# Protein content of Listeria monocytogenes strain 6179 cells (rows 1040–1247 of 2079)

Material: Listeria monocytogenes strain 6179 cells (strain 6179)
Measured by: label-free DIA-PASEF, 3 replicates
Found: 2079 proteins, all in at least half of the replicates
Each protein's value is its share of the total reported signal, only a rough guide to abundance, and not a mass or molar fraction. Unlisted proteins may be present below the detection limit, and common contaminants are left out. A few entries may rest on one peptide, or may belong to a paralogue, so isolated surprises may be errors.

| rank | symbol | protein | share (%) | seen in |
| --- | --- | --- | --- | --- |
| 1040 | lmo1402 | Lmo1402 protein | 0.012 | 3/3 |
| 1041 | lmo2804 | Lmo2804 protein | 0.012 | 3/3 |
| 1042 | lmo2752 | Lmo2752 protein | 0.012 | 3/3 |
| 1043 | lmo2337 | Lmo2337 protein | 0.012 | 3/3 |
| 1044 | lmo2832 | Lmo2832 protein | 0.012 | 3/3 |
| 1045 | lmo0436 | Lmo0436 protein | 0.012 | 3/3 |
| 1046 | lmo2230 | Lmo2230 protein | 0.012 | 3/3 |
| 1047 | addA | ATP-dependent helicase/nuclease subunit A | 0.012 | 3/3 |
| 1048 | gpsB | Cell cycle protein GpsB | 0.012 | 3/3 |
| 1049 | thrB | Homoserine kinase | 0.012 | 3/3 |
| 1050 | thiE | Thiamine-phosphate synthase | 0.012 | 2/3 |
| 1051 | lmo2164 | Lmo2164 protein | 0.012 | 3/3 |
| 1052 | lmo1875 | Lmo1875 protein | 0.012 | 3/3 |
| 1053 | mprF | Phosphatidylglycerol lysyltransferase | 0.012 | 3/3 |
| 1054 | lmo0252 | Lmo0252 protein | 0.012 | 3/3 |
| 1055 | lmo0535 | Lmo0535 protein | 0.012 | 3/3 |
| 1056 | uvrC | UvrABC system protein C | 0.012 | 3/3 |
| 1057 | lmo0925 | Putative membrane protein | 0.012 | 3/3 |
| 1058 | purK | N5-carboxyaminoimidazole ribonucleotide synthase | 0.012 | 3/3 |
| 1059 | murE | UDP-N-acetylmuramoyl-L-alanyl-D-glutamate--2,6-diaminopimelate ligase | 0.011 | 3/3 |
| 1060 | lmo0911 | Lmo0911 protein | 0.011 | 3/3 |
| 1061 | lmo2748 | Lmo2748 protein | 0.011 | 3/3 |
| 1062 | lmo2259 | Lmo2259 protein | 0.011 | 3/3 |
| 1063 | rpmF1 | Large ribosomal subunit protein bL32A | 0.011 | 3/3 |
| 1064 | lmo0941 | Lmo0941 protein | 0.011 | 3/3 |
| 1065 | lmo1794 | Lmo1794 protein | 0.011 | 3/3 |
| 1066 | lmo0453 | Lmo0453 protein | 0.011 | 3/3 |
| 1067 | lmo1708 | Aminoglycoside N(3)-acetyltransferase | 0.011 | 3/3 |
| 1068 | lmo2668 | Ascorbate-specific PTS system EIIA component | 0.011 | 3/3 |
| 1069 | lmo1969 | Lmo1969 protein | 0.011 | 3/3 |
| 1070 | lmo0350 | Lmo0350 protein | 0.011 | 3/3 |
| 1071 | lmo0395 | Lmo0395 protein | 0.011 | 3/3 |
| 1072 | lmo0921 | Lmo0921 protein | 0.011 | 3/3 |
| 1073 | lmo1510 | Lmo1510 protein | 0.011 | 3/3 |
| 1074 | lmo2669 | Lmo2669 protein | 0.011 | 3/3 |
| 1075 | lmo1144 | Lmo1144 protein | 0.011 | 3/3 |
| 1076 | lmo2331 | Lmo2331 protein | 0.011 | 3/3 |
| 1077 | lmo0411 | Lmo0411 protein | 0.011 | 3/3 |
| 1078 | tyrA | Prephenate dehydrogenase | 0.011 | 3/3 |
| 1079 | lmo0707 | Flagellar hook-associated protein 2 | 0.011 | 3/3 |
| 1080 | dapF | Diaminopimelate epimerase | 0.011 | 3/3 |
| 1081 | lmo2153 | Lmo2153 protein | 0.011 | 3/3 |
| 1082 | lmo0882 | Lmo0882 protein | 0.011 | 3/3 |
| 1083 | spx | Global transcriptional regulator Spx | 0.011 | 3/3 |
| 1084 | lmo0192 | Lmo0192 protein | 0.011 | 3/3 |
| 1085 | cbiH | CbiH protein | 0.011 | 3/3 |
| 1086 | aguA1 | Putative agmatine deiminase 1 | 0.011 | 3/3 |
| 1087 | lmo2208 | Lmo2208 protein | 0.011 | 3/3 |
| 1088 | dnaD | DnaD protein | 0.011 | 3/3 |
| 1089 | lmo2297 | Putative scaffolding protein | 0.011 | 3/3 |
| 1090 | lmo0718 | Lmo0718 protein | 0.011 | 3/3 |
| 1091 | lmo2361 | Lmo2361 protein | 0.011 | 3/3 |
| 1092 | lmo1543 | Lmo1543 protein | 0.011 | 3/3 |
| 1093 | lmo2132 | Lmo2132 protein | 0.011 | 3/3 |
| 1094 | lmo1850 | Lmo1850 protein | 0.011 | 3/3 |
| 1095 | lmo1033 | Lmo1033 protein | 0.011 | 3/3 |
| 1096 | lmo2726 | Lmo2726 protein | 0.011 | 3/3 |
| 1097 | ruvB | Holliday junction branch migration complex subunit RuvB | 0.011 | 3/3 |
| 1098 | lmrB | Lincomycin resistance protein LmrB | 0.011 | 3/3 |
| 1099 | birA | Bifunctional ligase/repressor BirA | 0.011 | 3/3 |
| 1100 | lmo1926 | chorismate mutase | 0.011 | 3/3 |
| 1101 | lmo1470 | Ribosomal RNA small subunit methyltransferase E | 0.011 | 3/3 |
| 1102 | lmo1930 | Lmo1930 protein | 0.011 | 3/3 |
| 1103 | lmo1258 | Lmo1258 protein | 0.011 | 3/3 |
| 1104 | lmo1057 | Lmo1057 protein | 0.011 | 3/3 |
| 1105 | hisB | Imidazoleglycerol-phosphate dehydratase | 0.011 | 3/3 |
| 1106 | trmD | tRNA (guanine-N(1)-)-methyltransferase | 0.011 | 3/3 |
| 1107 | lmo0719 | Lmo0719 protein | 0.011 | 3/3 |
| 1108 | lmo1005 | Lmo1005 protein | 0.011 | 3/3 |
| 1109 | lmo0083 | Lmo0083 protein | 0.011 | 3/3 |
| 1110 | lmo2766 | Lmo2766 protein | 0.011 | 3/3 |
| 1111 | lmo0954 | Lmo0954 protein | 0.011 | 3/3 |
| 1112 | lmo2667 | Lmo2667 protein | 0.011 | 3/3 |
| 1113 | rnhB | Ribonuclease HII | 0.011 | 3/3 |
| 1114 | lmo0952 | Lmo0952 protein | 0.011 | 3/3 |
| 1115 | lmo2582 | Heme sensor protein HssS | 0.011 | 3/3 |
| 1116 | fdhD | Sulfur carrier protein FdhD | 0.011 | 3/3 |
| 1117 | lmo2658 | Lmo2658 protein | 0.011 | 3/3 |
| 1118 | lmo0502 | Lmo0502 protein | 0.011 | 3/3 |
| 1119 | lmo1916 | Lmo1916 protein | 0.011 | 3/3 |
| 1120 | tgt | Queuine tRNA-ribosyltransferase | 0.011 | 3/3 |
| 1121 | lmo1866 | Putative pyruvate, phosphate dikinase regulatory protein 2 | 0.011 | 3/3 |
| 1122 | lmo1915 | Lmo1915 protein | 0.011 | 3/3 |
| 1123 | lmo2466 | Lmo2466 protein | 0.011 | 3/3 |
| 1124 | lmo1375 | Lmo1375 protein | 0.011 | 3/3 |
| 1125 | lmo1729 | beta-glucosidase | 0.011 | 3/3 |
| 1126 | lmo0288 | histidine kinase | 0.01 | 3/3 |
| 1127 | lmo2077 | Lmo2077 protein | 0.01 | 3/3 |
| 1128 | lmo0741 | Lmo0741 protein | 0.01 | 3/3 |
| 1129 | lmo0859 | Lmo0859 protein | 0.01 | 3/3 |
| 1130 | sigL | RNA polymerase sigma-54 factor (Sigma-L) | 0.01 | 3/3 |
| 1131 | lmo2660 | Transketolase | 0.01 | 3/3 |
| 1132 | lmo2342 | Pseudouridine synthase | 0.01 | 3/3 |
| 1133 | lmo1776 | UPF0316 protein lmo1776 | 0.01 | 3/3 |
| 1134 | lmo1817 | Thiamine diphosphokinase | 0.01 | 3/3 |
| 1135 | lmo2390 | Ferredoxin--NADP reductase 2 | 0.01 | 3/3 |
| 1136 | lmo0010 | mevalonate kinase | 0.01 | 3/3 |
| 1137 | cobB | NAD-dependent protein deacetylase | 0.01 | 3/3 |
| 1138 | lmo0230 | Lmo0230 protein | 0.01 | 3/3 |
| 1139 | lmo0191 | Carbohydrate deacetylase | 0.01 | 3/3 |
| 1140 | folA | 7,8-dihydroneopterin aldolase | 0.01 | 3/3 |
| 1141 | cydA | CydA protein | 0.01 | 3/3 |
| 1142 | lmo2836 | Lmo2836 protein | 0.01 | 3/3 |
| 1143 | truB | tRNA pseudouridine synthase B | 0.01 | 3/3 |
| 1144 | lmo2557 | Lmo2557 protein | 0.01 | 3/3 |
| 1145 | lmo2055 | Lmo2055 protein | 0.01 | 3/3 |
| 1146 | lmo0650 | Lmo0650 protein | 0.01 | 3/3 |
| 1147 | lmo2329 | Lmo2329 protein | 0.01 | 3/3 |
| 1148 | lmo1843 | Pseudouridine synthase | 0.01 | 3/3 |
| 1149 | lmo0789 | Lmo0789 protein | 0.01 | 3/3 |
| 1150 | lmo0114 | Lmo0114 protein | 0.01 | 3/3 |
| 1151 | lmo2133 | Lmo2133 protein | 0.01 | 3/3 |
| 1152 | lmo0512 | Lmo0512 protein | 0.01 | 2/3 |
| 1153 | cbiD | Cobalt-precorrin-5B C(1)-methyltransferase | 0.01 | 3/3 |
| 1154 | lmo1036 | Lmo1036 protein | 0.01 | 3/3 |
| 1155 | hslO | 33 kDa chaperonin | 0.01 | 3/3 |
| 1156 | lmo1751 | Uncharacterized RNA methyltransferase lmo1751 | 0.01 | 3/3 |
| 1157 | lmo2665 | Lmo2665 protein | 0.01 | 3/3 |
| 1158 | ppaX | Pyrophosphatase PpaX | 0.01 | 3/3 |
| 1159 | lmo2143 | Lmo2143 protein | 0.01 | 3/3 |
| 1160 | lmo1309 | Lmo1309 protein | 0.01 | 3/3 |
| 1161 | lmo0212 | Lmo0212 protein | 0.01 | 3/3 |
| 1162 | lmo2476 | Aldose 1-epimerase | 0.01 | 3/3 |
| 1163 | lmo0821 | Lmo0821 protein | 0.01 | 3/3 |
| 1164 | lmo1997 | Lmo1997 protein | 0.01 | 3/3 |
| 1165 | lmo1881 | 5'-3' exonuclease | 0.01 | 3/3 |
| 1166 | lmo2046 | 2-dehydropantoate 2-reductase | 0.01 | 3/3 |
| 1167 | lmo0905 | Lmo0905 protein | 0.01 | 3/3 |
| 1168 | secY | Protein translocase subunit SecY | 0.01 | 3/3 |
| 1169 | lmo2401 | Lmo2401 protein | 0.0099 | 3/3 |
| 1170 | rnmV | Ribonuclease M5 | 0.0099 | 3/3 |
| 1171 | lmo0161 | Lmo0161 protein | 0.0099 | 3/3 |
| 1172 | zurR | Transcriptional regulator ZurR | 0.0099 | 3/3 |
| 1173 | lmo0289 | Lmo0289 protein | 0.0099 | 3/3 |
| 1174 | lmo0977 | Lmo0977 protein | 0.0099 | 3/3 |
| 1175 | lmo2060 | Lmo2060 protein | 0.0099 | 3/3 |
| 1176 | lmo1405 | Glycerol uptake operon antiterminator regulatory protein | 0.0099 | 3/3 |
| 1177 | lmo2384 | Lmo2384 protein | 0.0099 | 3/3 |
| 1178 | lmo2078 | tRNA threonylcarbamoyladenosine biosynthesis protein TsaE | 0.0098 | 3/3 |
| 1179 | lmo0457 | Lmo0457 protein | 0.0098 | 3/3 |
| 1180 | lmo2784 | Lmo2784 protein | 0.0098 | 3/3 |
| 1181 | sepF | Cell division protein SepF | 0.0098 | 3/3 |
| 1182 | lmo1898 | Lmo1898 protein | 0.0097 | 3/3 |
| 1183 | recN | DNA repair protein RecN | 0.0097 | 3/3 |
| 1184 | lmo2151 | Lmo2151 protein | 0.0097 | 3/3 |
| 1185 | lmo0129 | Lmo0129 protein | 0.0097 | 3/3 |
| 1186 | lmo0004 | Lmo0004 protein | 0.0097 | 3/3 |
| 1187 | lmo1511 | Lmo1511 protein | 0.0097 | 3/3 |
| 1188 | lmo0520 | Lmo0520 protein | 0.0097 | 3/3 |
| 1189 | lmo1582 | Lmo1582 protein | 0.0096 | 3/3 |
| 1190 | lmo2263 | Lmo2263 protein | 0.0096 | 3/3 |
| 1191 | gltC | Transcription activator of glutamate synthase operon GltC | 0.0096 | 3/3 |
| 1192 | lmo2830 | Thioredoxin | 0.0096 | 3/3 |
| 1193 | lmo2416 | Lmo2416 protein | 0.0096 | 3/3 |
| 1194 | lmo0815 | Lmo0815 protein | 0.0096 | 3/3 |
| 1195 | lmo1593 | Lmo1593 protein | 0.0096 | 3/3 |
| 1196 | pyrC | Dihydroorotase | 0.0096 | 3/3 |
| 1197 | lmo2728 | Lmo2728 protein | 0.0096 | 3/3 |
| 1198 | lmo2572 | Lmo2572 protein | 0.0096 | 3/3 |
| 1199 | lmo2403 | Lmo2403 protein | 0.0095 | 3/3 |
| 1200 | lmo1158 | Lmo1158 protein | 0.0095 | 3/3 |
| 1201 | lmo0612 | Lmo0612 protein | 0.0095 | 3/3 |
| 1202 | lmo0642 | Lmo0642 protein | 0.0095 | 3/3 |
| 1203 | dxs | 1-deoxy-D-xylulose-5-phosphate synthase | 0.0095 | 3/3 |
| 1204 | lmo2262 | Lmo2262 protein | 0.0095 | 3/3 |
| 1205 | rqcH | Rqc2 homolog RqcH | 0.0095 | 3/3 |
| 1206 | lmo1867 | Pyruvate, phosphate dikinase | 0.0095 | 3/3 |
| 1207 | lmo1946 | Lmo1946 protein | 0.0094 | 3/3 |
| 1208 | lmo1369 | Lmo1369 protein | 0.0094 | 3/3 |
| 1209 | lmo2232 | Lmo2232 protein | 0.0094 | 3/3 |
| 1210 | mraZ | Transcriptional regulator MraZ | 0.0094 | 3/3 |
| 1211 | lmo1207 | Putative ABC transporter ATP-binding protein lmo1207 | 0.0094 | 3/3 |
| 1212 | lmo2723 | Lmo2723 protein | 0.0094 | 3/3 |
| 1213 | lmo1173 | histidine kinase | 0.0094 | 3/3 |
| 1214 | lisK | Signal transduction histidine-protein kinase ArlS | 0.0093 | 3/3 |
| 1215 | lmo1651 | Lmo1651 protein | 0.0093 | 3/3 |
| 1216 | lmo1324 | Lmo1324 protein | 0.0093 | 3/3 |
| 1217 | lmo2805 | Lmo2805 protein | 0.0093 | 3/3 |
| 1218 | lmo0803 | Lmo0803 protein | 0.0093 | 3/3 |
| 1219 | lmo1577 | UPF0173 metal-dependent hydrolase lmo1577 | 0.0093 | 3/3 |
| 1220 | lmo1970 | Lmo1970 protein | 0.0092 | 3/3 |
| 1221 | trxB | Thioredoxin reductase | 0.0092 | 3/3 |
| 1222 | lmo0181 | Lmo0181 protein | 0.0092 | 3/3 |
| 1223 | recD2 | ATP-dependent RecD2 DNA helicase | 0.0092 | 3/3 |
| 1224 | lmo0290 | Lmo0290 protein | 0.0092 | 3/3 |
| 1225 | lmo0273 | Lmo0273 protein | 0.0092 | 3/3 |
| 1226 | ung1 | Uracil-DNA glycosylase 1 | 0.0092 | 3/3 |
| 1227 | lmo2112 | Lmo2112 protein | 0.0092 | 3/3 |
| 1228 | purE | N5-carboxyaminoimidazole ribonucleotide mutase | 0.0092 | 3/3 |
| 1229 | lmo0944 | Lmo0944 protein | 0.0091 | 3/3 |
| 1230 | sbcD | Nuclease SbcCD subunit D | 0.0091 | 3/3 |
| 1231 | murF | UDP-N-acetylmuramoyl-tripeptide--D-alanyl-D-alanine ligase | 0.0091 | 3/3 |
| 1232 | lmo0967 | GTP diphosphokinase | 0.0091 | 3/3 |
| 1233 | lmo1741 | histidine kinase | 0.0091 | 3/3 |
| 1234 | lmo0402 | Lmo0402 protein | 0.0091 | 3/3 |
| 1235 | lmo2254 | Lmo2254 protein | 0.0091 | 3/3 |
| 1236 | menA | 1,4-dihydroxy-2-naphthoate octaprenyltransferase | 0.009 | 3/3 |
| 1237 | lmo1707 | UPF0435 protein lmo1707 | 0.009 | 3/3 |
| 1238 | lmo0050 | Lmo0050 protein | 0.009 | 3/3 |
| 1239 | lmo2144 | Lmo2144 protein | 0.009 | 3/3 |
| 1240 | pduQ | PduQ protein | 0.009 | 3/3 |
| 1241 | lmo2172 | Lmo2172 protein | 0.009 | 3/3 |
| 1242 | lmo0738 | Lmo0738 protein | 0.009 | 2/3 |
| 1243 | lmo1813 | L-serine deaminase | 0.009 | 3/3 |
| 1244 | lmo2689 | Magnesium-transporting ATPase, P-type 1 | 0.009 | 3/3 |
| 1245 | dacA | Diadenylate cyclase | 0.009 | 3/3 |
| 1246 | lmo1910 | Lmo1910 protein | 0.009 | 3/3 |
| 1247 | lmo2397 | Lmo2397 protein | 0.0089 | 3/3 |